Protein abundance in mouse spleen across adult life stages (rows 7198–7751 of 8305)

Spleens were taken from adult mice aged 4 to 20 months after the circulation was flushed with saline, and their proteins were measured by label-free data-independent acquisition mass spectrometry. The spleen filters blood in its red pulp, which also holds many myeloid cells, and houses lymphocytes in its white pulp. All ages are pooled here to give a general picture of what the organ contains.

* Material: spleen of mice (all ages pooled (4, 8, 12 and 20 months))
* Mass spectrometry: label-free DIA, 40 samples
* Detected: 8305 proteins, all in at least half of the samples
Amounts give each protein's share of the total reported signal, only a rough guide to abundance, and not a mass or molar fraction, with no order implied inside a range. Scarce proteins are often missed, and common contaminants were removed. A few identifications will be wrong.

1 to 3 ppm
* Aars2
* Abca7
* Abcb11
* Abcc5
* Abcd2
* Abi2
* Adam8
* Adgra2
* Adgrg3
* Afap1
* Akt3
* Alkbh8
* Als2
* Alyref2
* Ambra1
* Anapc11
* Ang
* Angpt2
* Ankrd27
* Ankrd46
* Ano1
* Antkmt
* Antxr2
* Aox3
* Ap4b1
* Ap4s1
* Aplf
* Apoc2
* Arap2
* Arhgap31
* Arl11
* Arl6
* Arl6ip4
* Arv1
* Asap2
* Asb2
* Atg101
* Atg13
* Atp11a
* Atp7a
* Atp8b1
* Atr
* B4gat1
* Bach1
* Bbx
* Bcar1
* Bcar3
* Bcl3
* Birc5
* Bmerb1
* Bod1
* Borcs8
* Brf1
* Brms1l
* Btbd9
* C1galt1
* C2
* Ca6
* Cabin1
* Cacul1
* Camkk2
* Capn15
* Card6
* Card9
* Cask
* Caskin2
* Cass4
* Cbx4
* Cbx7
* Ccdc121
* Ccdc170
* Ccdc88c
* Ccl5
* Ccser2
* Cd209d
* Cd300ld3
* Cd302
* Cd59a
* Cdc37l1
* Cdc42bpa
* Cdc42bpg
* Cdc42ep2
* Cdc45
* Cdh2
* Cdh3
* Cdk14
* Cdkn3
* Cep131
* Cep152
* Cep68
* Ces2a
* Cflar
* Chaf1b
* Chchd5
* Chn2
* Chst12
* Cit
* Ckmt1
* Cnep1r1
* Cntfr
* Cntnap5a
* Col3a1
* Col6a6
* Copz2
* Coq10b
* Cox4i2
* Cpn1
* Cptp
* Crispld2
* Cspg4
* Cth
* Ctif
* Ctso
* Cttnbp2nl
* Custos
* Cxadr
* Cyp2e1
* Cyp7b1
* Daam2
* Dab2ip
* Dchs1
* Ddx19b
* Dennd4a
* Dennd5a
* Dhcr24
* Dhrs13
* Dhrsx
* Dhx32
* Dipk1a
* Dipk2a
* Dlc1
* Dmac1
* Dmac2
* Dna2
* Dnah10
* Dnajc15
* Dnajc16
* Dnajc21
* Dolk
* Dpyd
* Drosha
* Dstyk
* Eeig2
* Eif2ak4
* Elf4
* Elk3
* Ell
* Emsy
* Entpd4
* Epcam
* Ephb4
* Esrp2
* Esrrb
* Ess2
* Evi2a
* Evi5l
* Exoc3l2
* F13b
* Fads2
* Fam111a
* Fam118a
* Fam168a
* Fam89b
* Fam8a1
* Fancd2
* Fbxw17
* Fez2
* Fgf2
* Fggy
* Flcn
* Flvcr1
* Frmd6
* Fsaf1
* Ftcd
* Fundc1
* Gan
* Garre1
* Gas1
* Gas2l1
* Ggcx
* Ggta1
* Gigyf1
* Glyctk
* Golga1
* Gpatch4
* Gpr107
* Gpr137b
* Gpr155
* Gsdme
* Gstm7
* Gtpbp6
* Gxylt1
* H2-T24
* Habp2
* Haus1
* Hax1
* Herc2
* Hgd
* Hgfac
* Hmgn3
* Hspb7
* Hspbap1
* Ifit2
* Ifnar2
* Igfbp3
* Ighv1-19
* Ighv1-53
* Ighv1-54
* Ighv1-75
* Ighv2-5
* Ighv5-9
* Ighv9-4
* Igkv12-38
* Igkv2-112
* Igkv4-50
* Igkv4-57-1
* Igkv9-123
* Ikbke
* Ilrun
* Incenp
* Ing3
* Ing4
* Ing5
* Ino80b
* Irf1
* Itgb4
* Itih5
* Jmjd1c
* Kansl1
* Kat5
* Kcnk6
* Kdelr2
* Kdm2b
* Khk
* Kiaa0319l
* Kif1c
* Kif2c
* Kif3b
* Kifap3
* Klf3
* Klhl22
* Klhl25
* Larp1b
* Lat2
* Lbhd2
* Ldlr
* Lepr
* Limk2
* Lin37
* Lin54
* Lmo7
* Lnx2
* Lpl
* Lrrc14
* Lrsam1
* Mafg
* Map2
* Map2k5
* Map3k1
* Map4k3
* Mapkap1
* Marf1
* Mars2
* Masp1
* Masp2
* Matn2
* Mcpt4
* Meak7
* Med21
* Mettl18
* Mfsd3
* Mga
* Mgam
* Mgme1
* Mgmt
* Micall1
* Mill2
* Mis12
* Mlx
* Mmp14
* Mmp2
* Mospd1
* Mpp2
* Mrpl57
* Mrs2
* Msl2
* Msrb1
* Mtg2
* Mthfr
* Mtmr10
* Mto1
* Mtrf1l
* Mttp
* Mul1
* Mup2
* Mup3
* Myl2
* N4bp2
* Nat9
* Nav3
* Nbeal1
* Ncoa6
* Ndor1
* Ndst1
* Nebl
* Nectin1
* Neil1
* Nepro
* Ngfr
* Niban3
* Nin
* Nkap
* Nkrf
* Nlrc5
* Nom1
* Nopchap1
* Nos3
* Npr1
* Nr1h2
* Nr5a1
* Nrde2
* Nrp2
* Nsd2
* Nsun4
* Nudt15
* Olfml3
* Oma1
* Orc1
* Otub2
* P01647, Ig kappa chain V-V region HP 124E1
* Pabir1
* Pacsin3
* Pagr1a
* Pank1
* Panx1
* Pbx1
* Pbx3
* Pcdh12
* Pclaf
* Pdcd7
* Pde4d
* Pde8a
* Pdzk1ip1
* Pex1
* Pex10
* Pex13
* Pex6
* Pglyrp2
* Phf11
* Phf21a
* Phka2
* Phospho2
* Pla2g6
* Pla2r1
* Plau
* Pld2
* Plek2
* Plin2
* Plk1
* Pnisr
* Pole
* Pole4
* Polg2
* Polm
* Polr3d
* Polr3e
* Polr3k
* Ppm1d
* Ppp2r3c
* Prag1
* Prepl
* Prrc2b
* Ptp4a3
* Pusl1
* Q3U7U4, Transmembrane protein C1orf162 homolog
* Q9D9H8, Mitochondrial protein C2orf69 homolog
* Rab20
* Rab37
* Rab7b
* Rad18
* Rai1
* Ralgapa2
* Rangrf
* Rbl1
* Rdh13
* Rdh16
* Recql5
* Resf1
* Rexo1
* Rft1
* Rgl1
* Rictor
* Rnase6
* Rnd3
* Rnf149
* Rnf166
* Rnf167
* Rnft1
* Rps6kc1
* Rttn
* Rubcnl
* Rusc1
* Rxra
* Rybp
* Saa4
* Saysd1
* Scaper
* Scin
* Scn4b
* Sec14l3
* Secisbp2
* Sema7a
* Sergef
* Serpina3b
* Serpina3f
* Serpina3n
* Setd1b
* Setdb2
* Sfxn5
* Sh2b2
* Shroom3
* Sidt1
* Sinhcaf
* Sirt6
* Slc10a7
* Slc18a2
* Slc25a42
* Slc25a53
* Slc35a2
* Slc38a2
* Slc38a3
* Slc38a5
* Slc38a9
* Slc39a14
* Slc4a4
* Slc6a9
* Slc7a6
* Smg7
* Smim14
* Smpdl3b
* Snrnp35
* Snx14
* Snx21
* Snx24
* Sp4
* Spc25
* Spint2
* Spon1
* Spp2
* Spty2d1
* Srpk3
* Srxn1
* Ssh2
* Ssna1
* St3gal4
* Ston2
* Syn1
* Syp
* Tacc3
* Tango6
* Tbc1d22b
* Tbc1d9
* Tcf12
* Tcf4
* Tcp11l1
* Tec
* Tecpr2
* Tesc
* Tex2
* Tfdp1
* Tfpi
* Tfpt
* Th
* Thap12
* Them4
* Thnsl1
* Tigd2
* Tlk2
* Tmem104
* Tmem129
* Tmem164
* Tmem208
* Tmem223
* Tmem259
* Tmem40
* Tmem50a
* Tmem51
* Tmlhe
* Tnfrsf13b
* Tnfrsf18
* Tnfrsf21
* Tnk2
* Tnrc6a
* Tprn
* Tpst1
* Traf3
* Traf3ip2
* Treml4
* Trim35
* Trit1
* Trmt10a
* Tsen2
* Tsr3
* Ttf1
* Ttf2
* Tti1
* Tubgcp6
* Txlng
* Tyw5
* Ube2d1
* Ube2t
* Ubtd1
* Ufsp1
* Uhrf1bp1
* Usp11
* Usp31
* Usp46
* Usp6nl
* Uxs1
* Vasn
* Vps13b
* Vps13d
* Wdcp
* Wdr20
* Wdr24
* Wdr47
* Wdr59
* Wdtc1
* Wrn
* Yaf2
* Ydjc
* Zbtb33
* Zcchc7
* Zdhhc17
* Zfand3
* Zfc3h1
* Zfp407
* Zfp91
* Zfp951
* Zfyve16
* Zhx3
* Zmiz2
* Zmym3
* Zmym4
* Znf106
* Znf24
* Znf281
* Znf609
* Znf639
* Znf652
* Znf668
* Znhit6
* Zswim8
* Zwilch